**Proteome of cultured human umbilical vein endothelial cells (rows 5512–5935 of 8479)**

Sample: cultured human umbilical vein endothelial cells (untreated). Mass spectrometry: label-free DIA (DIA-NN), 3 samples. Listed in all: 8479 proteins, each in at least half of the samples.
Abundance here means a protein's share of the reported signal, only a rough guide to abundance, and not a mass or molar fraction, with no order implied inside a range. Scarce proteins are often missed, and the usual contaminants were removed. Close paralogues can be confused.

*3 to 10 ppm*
gene	description
AAR2	Protein AAR2 homolog
ABCD4	Lysosomal cobalamin transporter ABCD4
ABLIM3	Actin-binding LIM protein 3
ACD	Adrenocortical dysplasia protein homolog
ACVR1	Activin receptor type-1
ADAMTS18	A disintegrin and metalloproteinase with thrombospondin motifs 18
ADCY6	Adenylate cyclase type 6
AFAP1L1	Actin filament-associated protein 1-like 1
AKAP1	A-kinase anchor protein 1, mitochondrial
AKT2	RAC-beta serine/threonine-protein kinase
ALG13	UDP-N-acetylglucosamine transferase subunit ALG13
ALG3	Dol-P-Man:Man(5)GlcNAc(2)-PP-Dol alpha-1,3-mannosyltransferase
AMPH	Amphiphysin
ANGPTL2	Angiopoietin-related protein 2
ANKMY2	Ankyrin repeat and MYND domain-containing protein 2
ANKRD11	Ankyrin repeat domain-containing protein 11
ANKRD28	Serine/threonine-protein phosphatase 6 regulatory ankyrin repeat subunit A
APBA3	Amyloid-beta A4 precursor protein-binding family A member 3
APBB2	Amyloid beta precursor protein binding family B member 2
APOL1	Apolipoprotein L1
ARFRP1	ADP-ribosylation factor-related protein 1
ARHGAP27	Rho GTPase-activating protein 27
ARHGAP5	Rho GTPase-activating protein 5
ARID2	AT-rich interactive domain-containing protein 2
ARL15	ADP-ribosylation factor-like protein 15
ARLN	Sarcoplasmic/endoplasmic reticulum calcium ATPase regulator ARLN
ARMH3	Armadillo-like helical domain-containing protein 3
ARSL	Arylsulfatase L
ASAP3	Arf-GAP with SH3 domain, ANK repeat and PH domain-containing protein 3
ASB9	Ankyrin repeat and SOCS box protein 9
ASDURF	ASNSD1 upstream open reading frame protein
ASS1	Argininosuccinate synthase
ATF6	Cyclic AMP-dependent transcription factor ATF-6 alpha
ATG2B	Autophagy-related protein 2 homolog B
ATP11A	Phospholipid-transporting ATPase IH
ATPAF1	ATP synthase mitochondrial F1 complex assembly factor 1
BCL2L12	Bcl-2-like protein 12
BCL3	B-cell lymphoma 3 protein
BIRC2	Baculoviral IAP repeat-containing protein 2
BLOC1S5	Biogenesis of lysosome-related organelles complex 1 subunit 5
BMP1	Bone morphogenetic protein 1
BOLA1	BolA-like protein 1
BORCS7	BLOC-1-related complex subunit 7
BORCS8	BLOC-1-related complex subunit 8
BRD2	Bromodomain-containing protein 2
BRD8	Bromodomain-containing protein 8
BST1	ADP-ribosyl cyclase/cyclic ADP-ribose hydrolase 2
C1GALT1	Glycoprotein-N-acetylgalactosamine 3-beta-galactosyltransferase 1
C1QTNF6	Complement C1q tumor necrosis factor-related protein 6
C2CD2	C2 domain-containing protein 2
C2orf49	Ashwin
C6orf89	Bombesin receptor-activated protein C6orf89
CA8	Carbonic anhydrase-related protein
CAAP1	Caspase activity and apoptosis inhibitor 1
CABLES1	CDK5 and ABL1 enzyme substrate 1
CACTIN	Splicing factor Cactin
CAMSAP1	Calmodulin-regulated spectrin-associated protein 1
CAPN5	Calpain-5
CCDC127	Coiled-coil domain-containing protein 127
CCDC88C	Protein Daple
CCM2	Cerebral cavernous malformations 2 protein
CCNH	Cyclin-H
CCPG1	Cell cycle progression protein 1
CD58	Lymphocyte function-associated antigen 3
CDC42EP4	Cdc42 effector protein 4
CDK16	Cyclin-dependent kinase 16
CDR2L	Cerebellar degeneration-related protein 2-like
CEMIP	Cell migration-inducing and hyaluronan-binding protein
CENPC	Centromere protein C
CEP41	Centrosomal protein of 41 kDa
CEP55	Centrosomal protein of 55 kDa
CEP68	Centrosomal protein of 68 kDa
CERCAM	Inactive glycosyltransferase 25 family member 3
CERS5	Ceramide synthase 5
CHAC2	Glutathione-specific gamma-glutamylcyclotransferase 2
CHD7	Chromodomain-helicase-DNA-binding protein 7
CHPT1	Cholinephosphotransferase 1
CHST12	Carbohydrate sulfotransferase 12
CIZ1	Cip1-interacting zinc finger protein
CLEC3B	Tetranectin
CLK3	Dual specificity protein kinase CLK3
CNEP1R1	Nuclear envelope phosphatase-regulatory subunit 1
COPRS	Coordinator of PRMT5 and differentiation stimulator
COX11	Cytochrome c oxidase assembly protein COX11, mitochondrial
COX15	Heme A synthase COX15
COX16	Cytochrome c oxidase assembly protein COX16 homolog, mitochondrial
CPNE5	Copine-5
CRADD	Death domain-containing protein CRADD
CREG1	Protein CREG1
CROT	Peroxisomal carnitine O-octanoyltransferase
CTDSP1	Carboxy-terminal domain RNA polymerase II polypeptide A small phosphatase 1
CTNNAL1	Alpha-catulin
CTNNBIP1	Beta-catenin-interacting protein 1
CUL7	Cullin-7
CYSTM1	Cysteine-rich and transmembrane domain-containing protein 1
CYTH2	Cytohesin-2
D2HGDH	D-2-hydroxyglutarate dehydrogenase, mitochondrial
DAAM1	Disheveled-associated activator of morphogenesis 1
DAB2IP	Disabled homolog 2-interacting protein
DCAF1	DDB1- and CUL4-associated factor 1
DDX60	Probable ATP-dependent RNA helicase DDX60
DENND11	DENN domain-containing protein 11
DFFB	DNA fragmentation factor subunit beta
DHRS11	Dehydrogenase/reductase SDR family member 11
DICER1	Endoribonuclease Dicer
DLC1	Rho GTPase-activating protein 7
DLG5	Disks large homolog 5
DMAC2L	ATP synthase subunit s, mitochondrial
DNLZ	DNL-type zinc finger protein
DPH1	2-(3-amino-3-carboxypropyl)histidine synthase subunit 1
DRAM2	DNA damage-regulated autophagy modulator protein 2
DUS2	tRNA-dihydrouridine(20) synthase [NAD(P)+]-like
DUSP11	RNA/RNP complex-1-interacting phosphatase
DUSP22	Dual specificity protein phosphatase 22
DYM	Dymeclin
EDN1	Endothelin-1
EED	Polycomb protein EED
EFCAB14	EF-hand calcium-binding domain-containing protein 14
EHBP1	EH domain-binding protein 1
EHHADH	Peroxisomal bifunctional enzyme
EIF4EBP2	Eukaryotic translation initiation factor 4E-binding protein 2
EIF4ENIF1	Eukaryotic translation initiation factor 4E transporter
ELAVL2	ELAV-like protein 2
ELF1	ETS-related transcription factor Elf-1
ELP4	Elongator complex protein 4
EPHX4	Epoxide hydrolase 4
ERCC1	DNA excision repair protein ERCC-1
ESF1	ESF1 homolog
FAM120C	Constitutive coactivator of PPAR-gamma-like protein 2
FAM168A	Protein FAM168A
FAM20B	Glycosaminoglycan xylosylkinase
FAM210B	Protein FAM210B, mitochondrial
FAM89A	Protein FAM89A
FBXO21	F-box only protein 21
FBXO3	F-box only protein 3
FBXO38	F-box only protein 38
FBXO42	F-box only protein 42
FCHSD2	F-BAR and double SH3 domains protein 2
FES	Tyrosine-protein kinase Fes/Fps
FGD4	FYVE, RhoGEF and PH domain-containing protein 4
FHIP2B	FHF complex subunit HOOK-interacting protein 2B
FOSL1	Fos-related antigen 1
FRMD4A	FERM domain-containing protein 4A
FRMD5	FERM domain-containing protein 5
GCC2	GRIP and coiled-coil domain-containing protein 2
GEMIN6	Gem-associated protein 6
GFER	FAD-linked sulfhydryl oxidase ALR
GIMAP5	GTPase IMAP family member 5
GINS1	DNA replication complex GINS protein PSF1
GJA5	Gap junction alpha-5 protein
GLE1	mRNA export factor GLE1
GLUL	Glutamine synthetase
GMEB1	Glucocorticoid modulatory element-binding protein 1
GMIP	GEM-interacting protein
GNE	Bifunctional UDP-N-acetylglucosamine 2-epimerase/N-acetylmannosamine kinase
GORASP1	Golgi reassembly-stacking protein 1
GRAMD4	GRAM domain-containing protein 4
HAUS5	HAUS augmin-like complex subunit 5
HAUS6	HAUS augmin-like complex subunit 6
HEATR5B	HEAT repeat-containing protein 5B
HECTD4	Probable E3 ubiquitin-protein ligase HECTD4
HSP90AA5P	Putative heat shock protein HSP 90-alpha A5
ID1	DNA-binding protein inhibitor ID-1
ID3	DNA-binding protein inhibitor ID-3
IFITM3	Interferon-induced transmembrane protein 3
IFT140	Intraflagellar transport protein 140 homolog
IFT25	Intraflagellar transport protein 25 homolog
INTS15	Integrator complex subunit 15
ISCA2	Iron-sulfur cluster assembly 2 homolog, mitochondrial
ISG20	Interferon-stimulated gene 20 kDa protein
ISG20L2	Interferon-stimulated 20 kDa exonuclease-like 2
ITPK1	Inositol-tetrakisphosphate 1-kinase
ITPKC	Inositol-trisphosphate 3-kinase C
ITPR1	Inositol 1,4,5-trisphosphate-gated calcium channel ITPR1
IVNS1ABP	Influenza virus NS1A-binding protein
JUN	Transcription factor Jun
JUND	Transcription factor JunD
KANK2	KN motif and ankyrin repeat domain-containing protein 2
KCMF1	E3 ubiquitin-protein ligase KCMF1
KHNYN	Protein KHNYN
KIAA0319L	Dyslexia-associated protein KIAA0319-like protein
KLHL22	Kelch-like protein 22
KLHL25	Kelch-like protein 25
KLHL5	Kelch-like protein 5
KNTC1	Kinetochore-associated protein 1
KRT8	Keratin, type II cytoskeletal 8
KTI12	Protein KTI12 homolog
KXD1	KxDL motif-containing protein 1
KYAT1	Kynurenine--oxoglutarate transaminase 1
LHPP	Phospholysine phosphohistidine inorganic pyrophosphate phosphatase
LMCD1	LIM and cysteine-rich domains protein 1
LOX	Protein-lysine 6-oxidase
LPCAT4	Lysophospholipid acyltransferase LPCAT4
LPIN1	Phosphatidate phosphatase LPIN1
LRMDA	Leucine-rich melanocyte differentiation-associated protein
LRRC1	Leucine-rich repeat-containing protein 1
LRRC14	Leucine-rich repeat-containing protein 14
LZTR1	Leucine-zipper-like transcriptional regulator 1
MAP3K20	Mitogen-activated protein kinase kinase kinase 20
MAP3K4	Mitogen-activated protein kinase kinase kinase 4
MAP3K7	Mitogen-activated protein kinase kinase kinase 7
MARF1	Meiosis regulator and mRNA stability factor 1
MARK3	MAP/microtubule affinity-regulating kinase 3
MAU2	MAU2 chromatid cohesion factor homolog
MB21D2	Nucleotidyltransferase MB21D2
MBNL2	Muscleblind-like protein 2
MCL1	Induced myeloid leukemia cell differentiation protein Mcl-1
MCUB	Calcium uniporter regulatory subunit MCUb, mitochondrial
MDC1	Mediator of DNA damage checkpoint protein 1
MED16	Mediator of RNA polymerase II transcription subunit 16
MED31	Mediator of RNA polymerase II transcription subunit 31
MGME1	Mitochondrial genome maintenance exonuclease 1
MGRN1	E3 ubiquitin-protein ligase MGRN1
MICU2	Calcium uptake protein 2, mitochondrial
MLX	Max-like protein X
MMADHC	Cobalamin trafficking protein CblD
MPHOSPH8	M-phase phosphoprotein 8
MRPS14	Small ribosomal subunit protein uS14m
MSMO1	Methylsterol monooxygenase 1
MSRB2	Methionine-R-sulfoxide reductase B2, mitochondrial
MTIF3	Translation initiation factor IF-3, mitochondrial
MTRR	Methionine synthase reductase
MTUS1	Microtubule-associated tumor suppressor 1
MVB12B	Multivesicular body subunit 12B
MXRA7	Matrix-remodeling-associated protein 7
N4BP1	NEDD4-binding protein 1
NAAA	N-acylethanolamine-hydrolyzing acid amidase
NABP2	SOSS complex subunit B1
NAT1	Arylamine N-acetyltransferase 1
NCKIPSD	NCK-interacting protein with SH3 domain
NCOA3	Nuclear receptor coactivator 3
NDOR1	NADPH-dependent diflavin oxidoreductase 1
NDUFAF5	Arginine-hydroxylase NDUFAF5, mitochondrial
NEDD1	Protein NEDD1
NEK6	Serine/threonine-protein kinase Nek6
NENF	Neudesin
NEPRO	Nucleolus and neural progenitor protein
NFYA	Nuclear transcription factor Y subunit alpha
NHLRC3	NHL repeat-containing protein 3
NME6	Nucleoside diphosphate kinase 6
NOA1	Nitric oxide-associated protein 1
NOL3	Nucleolar protein 3
NT5DC3	5'-nucleotidase domain-containing protein 3
NUP42	Nucleoporin NUP42
ODF2	Outer dense fiber protein 2
OGFOD3	2-oxoglutarate and iron-dependent oxygenase domain-containing protein 3
ORC2	Origin recognition complex subunit 2
ORC5	Origin recognition complex subunit 5
OSBPL11	Oxysterol-binding protein-related protein 11
OSBPL1A	Oxysterol-binding protein-related protein 1
OSBPL2	Oxysterol-binding protein-related protein 2
OTUD7B	OTU domain-containing protein 7B
OXR1	Oxidation resistance protein 1
PALS1	Protein PALS1
PC	Pyruvate carboxylase, mitochondrial
PDZD11	PDZ domain-containing protein 11
PEAK1	Inactive tyrosine-protein kinase PEAK1
PFKFB3	6-phosphofructo-2-kinase/fructose-2,6-bisphosphatase 3
PGS1	CDP-diacylglycerol--glycerol-3-phosphate 3-phosphatidyltransferase, mitochondrial
PI4KB	Phosphatidylinositol 4-kinase beta
PIAS4	E3 SUMO-protein ligase PIAS4
PIK3R1	Phosphatidylinositol 3-kinase regulatory subunit alpha
PIP4P2	Type 2 phosphatidylinositol 4,5-bisphosphate 4-phosphatase
PISD	Phosphatidylserine decarboxylase proenzyme, mitochondrial
PITPNM2	Membrane-associated phosphatidylinositol transfer protein 2
PLA2G4C	Cytosolic phospholipase A2 gamma
PLEKHA1	Pleckstrin homology domain-containing family A member 1
PLEKHF1	Pleckstrin homology domain-containing family F member 1
PLPP6	Polyisoprenoid diphosphate/phosphate phosphohydrolase PLPP6
PMF1	Polyamine-modulated factor 1
POGK	Pogo transposable element with KRAB domain
POLD3	DNA polymerase delta subunit 3
POLG2	DNA polymerase subunit gamma-2
POLR1H	DNA-directed RNA polymerase I subunit RPA12
POLR3B	DNA-directed RNA polymerase III subunit RPC2
POLR3D	DNA-directed RNA polymerase III subunit RPC4
POM121	Nuclear envelope pore membrane protein POM 121
POMGNT1	Protein O-linked-mannose beta-1,2-N-acetylglucosaminyltransferase 1
POMK	Protein O-mannose kinase
POSTN	Periostin
POTEJ	POTE ankyrin domain family member J
PPP4R3B	Serine/threonine-protein phosphatase 4 regulatory subunit 3B
PRKCD	Protein kinase C delta type
PRKCI	Protein kinase C iota type
PRMT3	Protein arginine N-methyltransferase 3
PRMT9	Protein arginine N-methyltransferase 9
PRR14	Proline-rich protein 14
PRUNE1	Exopolyphosphatase PRUNE1
PTGIS	Prostacyclin synthase
PTPMT1	Phosphatidylglycerophosphatase and protein-tyrosine phosphatase 1
PUS10	tRNA pseudouridine synthase Pus10
PXDC1	PX domain-containing protein 1
RAB6B	Ras-related protein Rab-6B
RABL2A/RABL2B	Rab-like protein 2A
RBM45	RNA-binding protein 45
RBMX2	RNA-binding motif protein, X-linked 2
RBPJ	Recombining binding protein suppressor of hairless
RBSN	Rabenosyn-5
RCHY1	RING finger and CHY zinc finger domain-containing protein 1
REEP3	Receptor expression-enhancing protein 3
RELB	Transcription factor RelB
RGP1	RAB6A-GEF complex partner protein 2
RIF1	Telomere-associated protein RIF1
RIOK2	Serine/threonine-protein kinase RIO2
RNASET2	Ribonuclease T2
RNF113A	E3 ubiquitin-protein ligase RNF113A
RNF121	E3 ubiquitin ligase RNF121
RNF166	E3 ubiquitin-protein ligase RNF166
RNF25	E3 ubiquitin-protein ligase RNF25
RPS6KA1	Ribosomal protein S6 kinase alpha-1
SAMD9	Sterile alpha motif domain-containing protein 9
SAP130	Histone deacetylase complex subunit SAP130
SDSL	Serine dehydratase-like
SEL1L3	Protein sel-1 homolog 3
SELP	P-selectin
SEMA4C	Semaphorin-4C
SENP1	Sentrin-specific protease 1
SETDB1	Histone-lysine N-methyltransferase SETDB1
SETMAR	Histone-lysine N-methyltransferase SETMAR
SH2B1	SH2B adapter protein 1
SHARPIN	Sharpin
SIN3B	Paired amphipathic helix protein Sin3b
SIRT6	NAD-dependent protein deacylase sirtuin-6
SLC25A19	Mitochondrial thiamine pyrophosphate carrier
SLC26A11	Sodium-independent sulfate anion transporter
SLC35B1	Solute carrier family 35 member B1
SLC38A2	Sodium-coupled neutral amino acid symporter 2
SLC39A11	Zinc transporter ZIP11
SLC4A7	Sodium bicarbonate cotransporter 3
SLC6A6	Sodium- and chloride-dependent taurine transporter
SMAD5	Mothers against decapentaplegic homolog 5
SMC6	Structural maintenance of chromosomes protein 6
SMG7	Nonsense-mediated mRNA decay factor SMG7
SNIP1	Smad nuclear-interacting protein 1
SNX11	Sorting nexin-11
SOS1	Son of sevenless homolog 1
SOX7	Transcription factor SOX-7
SPATA20	Spermatogenesis-associated protein 20
SPC24	Kinetochore protein Spc24
SPC25	Kinetochore protein Spc25
SPPL2B	Signal peptide peptidase-like 2B
SSBP3	Single-stranded DNA-binding protein 3
SSH2	Protein phosphatase Slingshot homolog 2
SUSD5	Sushi domain-containing protein 5
SVBP	Small vasohibin-binding protein
SYF2	Pre-mRNA-splicing factor SYF2
SZRD1	SUZ RNA-binding domain-containing
TAB2	TGF-beta-activated kinase 1 and MAP3K7-binding protein 2
TAF10	Transcription initiation factor TFIID subunit 10
TAF4	Transcription initiation factor TFIID subunit 4
TAF6L	TAF6-like RNA polymerase II p300/CBP-associated factor-associated factor 65 kDa subunit 6L
TAF8	Transcription initiation factor TFIID subunit 8
TAF9B	Transcription initiation factor TFIID subunit 9B
TANK	TRAF family member-associated NF-kappa-B activator
TATDN3	Deoxyribonuclease TATDN3
TBC1D10A	TBC1 domain family member 10A
TCTN3	Tectonic-3
TDRD3	Tudor domain-containing protein 3
TDRKH	Tudor and KH domain-containing protein
TECPR2	Tectonin beta-propeller repeat-containing protein 2
TFB2M	Dimethyladenosine transferase 2, mitochondrial
THADA	tRNA (32-2'-O)-methyltransferase regulator THADA
THNSL1	Threonine synthase-like 1
THTPA	Thiamine-triphosphatase
TIMM17B	Mitochondrial import inner membrane translocase subunit Tim17-B
TIMP2	Metalloproteinase inhibitor 2
TM6SF1	Transmembrane 6 superfamily member 1
TMEM102	Transmembrane protein 102
TMEM131	Transmembrane protein 131
TMEM231	Transmembrane protein 231
TMEM35B	Transmembrane protein 35B
TMEM51	Transmembrane protein 51
TMOD1	Tropomodulin-1
TMOD2	Tropomodulin-2
TNFRSF10D	Tumor necrosis factor receptor superfamily member 10D
TNIK	TRAF2 and NCK-interacting protein kinase
TNIP1	TNFAIP3-interacting protein 1
TNRC6B	Trinucleotide repeat-containing gene 6B protein
TRAF7	E3 ubiquitin-protein ligase TRAF7
TRAM2	Translocating chain-associated membrane protein 2
TRAPPC9	Trafficking protein particle complex subunit 9
TRIM27	Zinc finger protein RFP
TRIM32	E3 ubiquitin-protein ligase TRIM32
TRMT6	tRNA (adenine(58)-N(1))-methyltransferase non-catalytic subunit TRM6
TRMT61B	tRNA (adenine(58)-N(1))-methyltransferase, mitochondrial
TSC22D2	TSC22 domain family protein 2
TSKU	Tsukushi
TTC17	Tetratricopeptide repeat protein 17
TTC5	Tetratricopeptide repeat protein 5
TUBA8	Tubulin alpha-8 chain
TUBGCP5	Gamma-tubulin complex component 5
UBASH3B	Ubiquitin-associated and SH3 domain-containing protein B
UBE2F	NEDD8-conjugating enzyme UBE2F
UBE2T	Ubiquitin-conjugating enzyme E2 T
UBIAD1	UbiA prenyltransferase domain-containing protein 1
UBR2	E3 ubiquitin-protein ligase UBR2
UQCC1	Ubiquinol-cytochrome c reductase complex assembly factor 1
USP13	Ubiquitin carboxyl-terminal hydrolase 13
USP16	Ubiquitin carboxyl-terminal hydrolase 16
USP28	Ubiquitin carboxyl-terminal hydrolase 28
USP3	Ubiquitin carboxyl-terminal hydrolase 3
USP34	Ubiquitin carboxyl-terminal hydrolase 34
UTP11	Probable U3 small nucleolar RNA-associated protein 11
VANGL1	Vang-like protein 1
VEPH1	Ventricular zone-expressed PH domain-containing protein homolog 1
VEZT	Vezatin
WDR13	WD repeat-containing protein 13
WDR59	GATOR2 complex protein WDR59
WSCD1	Sialate:O-sulfotransferase 1
WWP2	NEDD4-like E3 ubiquitin-protein ligase WWP2
XYLB	Xylulose kinase
YIPF6	Protein YIPF6
ZBTB8OS	Protein archease
ZDHHC20	Palmitoyltransferase ZDHHC20
ZEB1	Zinc finger E-box-binding homeobox 1
ZEB2	Zinc finger E-box-binding homeobox 2
ZFP36L1	mRNA decay activator protein ZFP36L1
ZFY/ZFX	Zinc finger Y-chromosomal protein
ZFYVE9	Zinc finger FYVE domain-containing protein 9
ZKSCAN1	Zinc finger protein with KRAB and SCAN domains 1
ZMYND11	Zinc finger MYND domain-containing protein 11
ZNF330	Zinc finger protein 330
ZNFX1	NFX1-type zinc finger-containing protein 1
ZSWIM8	Zinc finger SWIM domain-containing protein 8